Toxoplasma gondii TGGT1_246580 Transmembrane protein [S7W9K2]

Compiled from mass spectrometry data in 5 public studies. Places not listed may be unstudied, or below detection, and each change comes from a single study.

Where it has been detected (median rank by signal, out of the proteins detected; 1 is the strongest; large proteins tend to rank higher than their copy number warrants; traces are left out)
tachyzoites — no. 720 of 4400 (3 studies, 660 to 1000)
cultured cells — no. 580 of 2600 (1 study)

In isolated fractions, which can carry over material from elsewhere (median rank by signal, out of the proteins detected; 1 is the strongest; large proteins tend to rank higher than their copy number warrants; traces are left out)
tachyzoites, cytoskeleton — no. 110 of 980 (1 study)